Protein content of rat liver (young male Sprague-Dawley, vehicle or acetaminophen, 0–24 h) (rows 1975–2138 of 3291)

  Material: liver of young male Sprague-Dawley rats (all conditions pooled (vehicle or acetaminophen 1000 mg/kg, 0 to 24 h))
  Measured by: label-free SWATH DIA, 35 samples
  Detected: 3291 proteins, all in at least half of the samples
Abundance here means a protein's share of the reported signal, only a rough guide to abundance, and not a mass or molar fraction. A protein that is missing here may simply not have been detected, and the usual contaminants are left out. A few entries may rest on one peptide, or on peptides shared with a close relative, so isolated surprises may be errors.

  Dcaf8 (DDB1- and CUL4-associated factor 8) [Q5U2M6]; 72 ppm, detected in 31 of 35
  Coro7 (Coronin-7) [O35828]; 72 ppm
  Atp5mf (ATP synthase F(0) complex subunit f, mitochondrial) [D3ZAF6]; 72 ppm, detected in 32 of 35
  Dnajc19 (DnaJ heat shock protein family (Hsp40) member C19) [M0R6L8]; 72 ppm
  Nsfl1c (NSFL1 cofactor p47) [O35987]; 72 ppm
  Rpl29 (Large ribosomal subunit protein eL29) [P25886]; 71 ppm
  Arfgef2 (Brefeldin A-inhibited guanine nucleotide-exchange protein 2) [Q7TSU1]; 71 ppm, detected in 33 of 35
  Ccdc6 (Coiled-coil domain-containing 6) [D4AEK9]; 71 ppm, detected in 29 of 35
  Serping1 (Plasma protease C1 inhibitor) [Q6P734]; 71 ppm, detected in 32 of 35
  Ywhab (14-3-3 protein beta/alpha) [P35213]; 71 ppm
  Usp8 (Ubiquitin specific protease 8 (Predicted)) [D3ZN39]; 71 ppm, detected in 31 of 35
  Bola2 (BolA family member 2) [D4A9P7]; 71 ppm, detected in 30 of 35
  Snx6 (Sorting nexin) [B5DEY8]; 71 ppm, detected in 26 of 35
  Tep1 (Telomerase protein component 1) [O08653]; 71 ppm, detected in 28 of 35
  Fam115c (TRPM8 channel-associated factor 2) [D3ZEW3]; 71 ppm, detected in 30 of 35
  Pik3c2a (Phosphatidylinositol-4-phosphate 3-kinase) [D3ZTF6]; 71 ppm, detected in 33 of 35
  Sephs1 (Selenide, water dikinase) [D3ZFY0]; 71 ppm
  Blvra (Biliverdin reductase A) [P46844]; 71 ppm
  Gfap (Glial fibrillary acidic protein) [P47819]; 71 ppm, detected in 27 of 35
  Tymp (Thymidine phosphorylase) [Q5FVR2]; 71 ppm
  Ctbs (Di-N-acetylchitobiase) [Q01460]; 71 ppm, detected in 33 of 35
  Ptges2 (Microsomal prostaglandin E synthase 2) [D4AE56]; 70 ppm, detected in 32 of 35
  Adrm1 (Proteasomal ubiquitin receptor ADRM1) [Q9JMB5]; 70 ppm
  Man2a1 (Alpha-mannosidase 2) [P28494]; 70 ppm, detected in 33 of 35
  Cul2 (Cullin 2) [A0A0G2K761]; 70 ppm
  Tpm1 (Tropomyosin alpha-1 chain) [P04692]; 70 ppm, detected in 26 of 35
  Srprb (Signal recognition particle receptor subunit beta) [Q4FZX7]; 70 ppm
  Asgr1 (Asialoglycoprotein receptor 1) [P02706]; 70 ppm, detected in 23 of 35
  Cdk16 (Cyclin-dependent kinase 16) [Q63686]; 70 ppm, detected in 27 of 35
  Ogfod3 (2-oxoglutarate and iron-dependent oxygenase domain-containing protein 3) [Q5M843]; 70 ppm, detected in 29 of 35
  Lrrc41 (Leucine-rich repeat-containing protein 41) [Q5M9H1]; 70 ppm, detected in 23 of 35
  Fkbp2 (Peptidylprolyl isomerase) [D3ZZR9]; 70 ppm, detected in 32 of 35
  Clcn7 (H(+)/Cl(-) exchange transporter 7) [P51799]; 70 ppm
  Clpp (ATP-dependent Clp protease proteolytic subunit) [M0RAD5]; 70 ppm
  Coq3 (Ubiquinone biosynthesis O-methyltransferase, mitochondrial) [Q63159]; 70 ppm, detected in 33 of 35
  Hip1 (Huntingtin interacting protein 1, isoform CRA_a) [G3V8Y8]; 70 ppm, detected in 30 of 35
  Mrpl48 (Mitochondrial ribosomal protein L48) [D3ZDX7]; 70 ppm, detected in 25 of 35
  Mrps35 (Mitochondrial ribosomal protein S35) [D4A9Z6]; 69 ppm, detected in 32 of 35
  Ylpm1 (YLP motif-containing protein 1) [P0CB49]; 69 ppm, detected in 19 of 35
  Pdcd11 (Programmed cell death 11) [D3ZNI3]; 69 ppm, detected in 32 of 35
  Abcf1 (ATP-binding cassette sub-family F member 1) [Q6MG08]; 69 ppm
  Dcps (m7GpppX diphosphatase) [Q8K4F7]; 69 ppm, detected in 21 of 35
  Exoc4 (Exocyst complex component 4) [Q62824]; 69 ppm, detected in 22 of 35
  Dhcr7 (7-dehydrocholesterol reductase) [Q9Z2Z8]; 69 ppm, detected in 31 of 35
  Mmaa (Metabolism of cobalamin-associated A) [D3ZNY3]; 69 ppm
  Hmox1 (Heme oxygenase 1) [P06762]; 69 ppm, detected in 30 of 35
  Tat (Tyrosine aminotransferase) [P04694]; 69 ppm, detected in 28 of 35
  Abhd2 (Abhydrolase domain-containing 2, acylglycerol lipase) [A0A0G2K337]; 69 ppm, detected in 27 of 35
  Cnn3 (Calponin-3) [P37397]; 69 ppm, detected in 30 of 35
  Cavin1 (Caveolae-associated protein 1) [P85125]; 69 ppm, detected in 31 of 35
  Cyp4b1 (Cytochrome P450 4B1) [P15129]; 69 ppm, detected in 22 of 35
  Sec24a (SEC24 homolog A, COPII coat complex component) [D3ZZA8]; 68 ppm
  Gabra4 (Gamma-aminobutyric acid receptor subunit alpha-4) [P28471]; 68 ppm, detected in 34 of 35
  Lamc1 (Laminin subunit gamma 1) [F1MAA7]; 68 ppm, detected in 32 of 35
  Cdc42bpb (Serine/threonine-protein kinase MRCK beta) [Q7TT49]; 68 ppm
  Lrrfip2 (Leucine-rich repeat flightless-interacting protein 2) [Q4V7E8]; 68 ppm, detected in 34 of 35
  Eif3e (Eukaryotic translation initiation factor 3 subunit E) [Q641X8]; 68 ppm
  Aarsd1 (Alanyl-tRNA editing protein Aarsd1) [Q5XI97]; 68 ppm, detected in 29 of 35
  Sdhc (Succinate dehydrogenase cytochrome b560 subunit, mitochondrial) [Q641Z9]; 68 ppm
  Mtfp1 (Mitochondrial 18 kDa protein) [Q5XIG9]; 68 ppm
  Itpr2 (Inositol 1,4,5-trisphosphate-gated calcium channel ITPR2) [P29995]; 68 ppm, detected in 33 of 35
  Aplp2 (Amyloid beta precursor like protein 2) [P15943]; 68 ppm, detected in 30 of 35
  Psmb8 (Proteasome subunit beta type-8) [P28064]; 67 ppm, detected in 34 of 35
  Prrc1 (Protein PRRC1) [Q3T1I4]; 67 ppm
  Ecpas (Ecm29 proteasome adaptor and scaffold) [F1M446]; 67 ppm, detected in 33 of 35
  Dctn2 (Dynactin subunit 2) [Q6AYH5]; 67 ppm
  Mcm4 (DNA helicase) [G3V681]; 67 ppm, detected in 25 of 35
  Acot2 (Acyl-coenzyme A thioesterase 2, mitochondrial) [O55171]; 67 ppm, detected in 34 of 35
  Slc25a25 (Mitochondrial adenyl nucleotide antiporter SLC25A25) [Q8K3P6]; 67 ppm, detected in 24 of 35
  Appl2 (DCC-interacting protein 13-beta) [B4F779]; 67 ppm, detected in 30 of 35
  Gart (Trifunctional purine biosynthetic protein adenosine-3) [G3V918]; 67 ppm
  Cul1 (Cul1 protein) [B1WBY1]; 67 ppm
  Ssbp1 (Single-stranded DNA-binding protein, mitochondrial) [P28042]; 67 ppm, detected in 34 of 35
  Kank2 (KN motif and ankyrin repeat domain-containing protein 2) [D3ZD05]; 67 ppm, detected in 28 of 35
  Uba5 (Ubiquitin-like modifier-activating enzyme 5) [Q5M7A4]; 66 ppm, detected in 34 of 35
  Guk1 (Guanylate kinase) [E9PTV0]; 66 ppm, detected in 30 of 35
  S100a11 (Protein S100-A11) [Q6B345]; 66 ppm, detected in 32 of 35
  Ankfy1 (Ankyrin repeat and FYVE domain-containing 1) [D4A1J6]; 66 ppm
  Lsm2 (LSM2 homolog, U6 small nuclear RNA and mRNA degradation-associated) [Q6MG66]; 66 ppm
  Serpina3l (Serine protease inhibitor A3L) [P05544]; 66 ppm
  Snrpg (Small nuclear ribonucleoprotein G) [B5DEP7]; 66 ppm, detected in 25 of 35
  Arhgap21 (Rho GTPase-activating protein 21) [F1LXQ7]; 66 ppm, detected in 33 of 35
  Jpt2 (Jupiter microtubule associated homolog 2) [Q5BK20]; 65 ppm, detected in 30 of 35
  Mtap (S-methyl-5'-thioadenosine phosphorylase) [Q7TP15]; 65 ppm, detected in 33 of 35
  G3bp2 (G3BP stress granule assembly factor 2) [Q6AY21]; 65 ppm, detected in 32 of 35
  Pik3ap1 (Phosphoinositide-3-kinase adaptor protein 1) [F1M784]; 65 ppm, detected in 32 of 35
  Ipo5 (Importin 5) [D4A781]; 65 ppm, detected in 34 of 35
  Mtfr1l (Mitochondrial fission regulator 1-like) [Q5XII9]; 65 ppm, detected in 31 of 35
  Pdcd4 (Programmed cell death protein 4) [Q9JID1]; 65 ppm
  Kif3b (Kinesin-like protein) [D3ZI07]; 65 ppm, detected in 24 of 35
  Clmn (Calmin) [D4A626]; 65 ppm, detected in 31 of 35
  Abcb7 (Iron-sulfur clusters transporter ABCB7, mitochondrial) [Q704E8]; 65 ppm
  Tdo2 (Tryptophan 2,3-dioxygenase) [P21643]; 65 ppm, detected in 32 of 35
  Epb41 (Protein 4.1) [A0A0G2K161]; 65 ppm
  Ate1 (Arginyl-tRNA--protein transferase 1) [A0A0G2JX45]; 64 ppm, detected in 31 of 35
  Ube3a (Ubiquitin-protein ligase E3A) [F1M7B8]; 64 ppm, detected in 20 of 35
  Tut7 (Terminal uridylyl transferase 7) [D3ZKR9]; 64 ppm
  Pdp2 ([Pyruvate dehydrogenase [acetyl-transferring]]-phosphatase 2, mitochondrial) [O88484]; 64 ppm, detected in 26 of 35
  Arid2 (AT-rich interaction domain 2) [D3ZJU0]; 64 ppm, detected in 33 of 35
  Bub3 (BUB3 mitotic checkpoint protein) [D4A567]; 64 ppm, detected in 32 of 35
  Supt6h (Transcription elongation factor spt6) [F1LR36]; 64 ppm, detected in 33 of 35
  Vcpip1 (Deubiquitinating protein VCPIP1) [Q8CF97]; 64 ppm, detected in 30 of 35
  Napg (NSF attachment protein gamma) [A0A0G2K350]; 64 ppm, detected in 34 of 35
  Ppm1a (Protein phosphatase 1A) [P20650]; 64 ppm, detected in 34 of 35
  Rbm33 (RNA-binding motif protein 33) [D3ZTA8]; 64 ppm, detected in 28 of 35
  Gaa (Lysosomal alpha-glucosidase) [Q6P7A9]; 64 ppm, detected in 34 of 35
  Pdk1 ([Pyruvate dehydrogenase (acetyl-transferring)] kinase isozyme 1, mitochondrial) [Q63065]; 64 ppm, detected in 34 of 35
  Nherf2 (Na(+)/H(+) exchange regulatory cofactor NHE-RF2) [Q920G2]; 64 ppm, detected in 27 of 35
  Smg8 (Protein SMG8) [D3ZQ80]; 64 ppm
  Ears2 (Glutamyl-tRNA synthetase) [M0RAI4]; 64 ppm, detected in 33 of 35
  Pop7 (Ribonuclease P protein subunit p20) [D3ZQJ2]; 64 ppm, detected in 29 of 35
  Map1lc3b (Microtubule-associated protein 1 light chain 3 beta) [Q62625]; 64 ppm, detected in 32 of 35
  Trmt1 (tRNA (guanine(26)-N(2))-dimethyltransferase) [A0A140UHW6]; 63 ppm, detected in 27 of 35
  Pcbd2 (4a-hydroxytetrahydrobiopterin dehydratase) [M0RCX0]; 63 ppm, detected in 32 of 35
  Plin3 (Perilipin) [M0RA08]; 63 ppm
  Prpf6 (Pre-mRNA-processing factor 6) [A1A5S1]; 63 ppm, detected in 30 of 35
  Vps16 (Vacuolar protein sorting-associated protein 16 homolog) [Q642A9]; 63 ppm, detected in 33 of 35
  Naxd (ATP-dependent (S)-NAD(P)H-hydrate dehydratase) [D4AAT7]; 63 ppm
  Pepd (Xaa-Pro dipeptidase) [Q5I0D7]; 63 ppm, detected in 33 of 35
  Nsf (Vesicle-fusing ATPase) [Q9QUL6]; 63 ppm, detected in 34 of 35
  Usp14 (Ubiquitin carboxyl-terminal hydrolase) [Q5U2N2]; 63 ppm, detected in 33 of 35
  Glrx5 (Glutaredoxin 5) [D4ADD7]; 63 ppm
  Ilf2 (Interleukin enhancer-binding factor 2) [Q7TP98]; 63 ppm, detected in 31 of 35
  Acot3 (Acyl-CoA thioesterase 3) [A0A0G2K4M8]; 63 ppm, detected in 24 of 35
  Spcs3 (Signal peptidase complex subunit 3) [D3ZF12]; 63 ppm, detected in 28 of 35
  Gatm (Glycine amidinotransferase, mitochondrial) [P50442]; 63 ppm
  Hexa (Beta-hexosaminidase subunit alpha) [Q641X3]; 62 ppm, detected in 31 of 35
  Sorbs2 (Sorbin and SH3 domain-containing protein 2) [O35413]; 62 ppm, detected in 34 of 35
  Endog (Endonuclease) [Q3V5X8]; 62 ppm
  Parp12 (Poly (ADP-ribose) polymerase family, member 12) [D4A3V3]; 62 ppm, detected in 29 of 35
  Fam210b (Family with sequence similarity 210, member B) [B2RYM8]; 62 ppm, detected in 28 of 35
  Ascc2 (Activating signal cointegrator 1 complex subunit 2) [D3ZPJ9]; 62 ppm, detected in 29 of 35
  Bcs1l (BCS1-like protein) [Q5XIM0]; 62 ppm, detected in 33 of 35
  Armc1 (Armadillo repeat-containing protein 1) [B0BN83]; 62 ppm, detected in 33 of 35
  Alas1 (5-aminolevulinate synthase, non-specific, mitochondrial) [P13195]; 62 ppm, detected in 32 of 35
  Osbpl9 (Oxysterol-binding protein) [F1LRE5]; 62 ppm, detected in 34 of 35
  Fam118b (Protein FAM118B) [Q4QQT2]; 61 ppm, detected in 25 of 35
  Sec61a1 (Protein transport protein Sec61 subunit alpha isoform 1) [P61621]; 61 ppm, detected in 34 of 35
  Srp14 (Signal recognition particle 14 kDa protein) [B2RYW7]; 61 ppm, detected in 31 of 35
  Phpt1 (14 kDa phosphohistidine phosphatase) [D3ZP47]; 61 ppm, detected in 34 of 35
  Cisd2 (CDGSH iron sulfur domain 2) [D4AAE9]; 61 ppm, detected in 30 of 35
  Stub1 (E3 ubiquitin-protein ligase CHIP) [A6HD62]; 61 ppm, detected in 29 of 35
  Eif1a (Eukaryotic translation initiation factor 1A) [Q6VV72]; 61 ppm, detected in 34 of 35
  Raph1 (Ras association (RalGDS/AF-6) and pleckstrin homology domains 1) [D4ADX8]; 61 ppm, detected in 20 of 35
  Pnpla2 (Patatin-like phospholipase domain-containing protein 2) [P0C548]; 61 ppm, detected in 27 of 35
  Akr1c13 (Aldo-keto reductase family 1, member C13) [D3ZPY8]; 61 ppm, detected in 34 of 35
  Mgst3 (Microsomal glutathione S-transferase 3) [D4ADS4]; 60 ppm, detected in 19 of 35
  Abcc3 (ATP-binding cassette sub-family C member 3) [O88563]; 60 ppm, detected in 31 of 35
  Srsf6 (Serine/arginine-rich splicing factor 6) [G3V6S8]; 60 ppm, detected in 34 of 35
  Son (SON DNA and RNA-binding protein) [F1MAQ7]; 60 ppm
  Ampd2 (AMP deaminase 2) [Q02356]; 60 ppm, detected in 29 of 35
  Hmgn5 (High mobility group nucleosome-binding domain-containing protein 5) [B4F777]; 60 ppm
  Phykpl (5-phosphohydroxy-L-lysine phospho-lyase) [B0BNC4]; 60 ppm, detected in 32 of 35
  Gns (N-acetylglucosamine-6-sulfatase) [Q32KJ5]; 60 ppm, detected in 34 of 35
  Rlc-a/Myl12b (Myosin regulatory light chain RLC-A) [P13832]; 60 ppm, detected in 31 of 35
  Rps27 (Small ribosomal subunit protein eS27) [Q71TY3]; 60 ppm
  Lyplal1 (Lysophospholipase-like 1) [D3ZFS7]; 60 ppm, detected in 34 of 35
  Hacd3 (Very-long-chain (3R)-3-hydroxyacyl-CoA dehydratase) [D4ABI7]; 60 ppm, detected in 33 of 35
  Osbpl1a (Oxysterol-binding protein-related protein 1) [Q8K4M9]; 60 ppm, detected in 24 of 35
  Hook1 (Hook homolog 1 (Drosophila) (Predicted)) [D3ZB48]; 60 ppm, detected in 27 of 35
  Ppox (Protoporphyrinogen oxidase) [D3ZVN7]; 60 ppm, detected in 34 of 35
  Des (Desmin) [P48675]; 60 ppm, detected in 29 of 35
  Clybl (Citramalyl-CoA lyase, mitochondrial) [Q5I0K3]; 60 ppm, detected in 33 of 35
  Rhot2 (Mitochondrial Rho GTPase 2) [Q7TSA0]; 60 ppm, detected in 34 of 35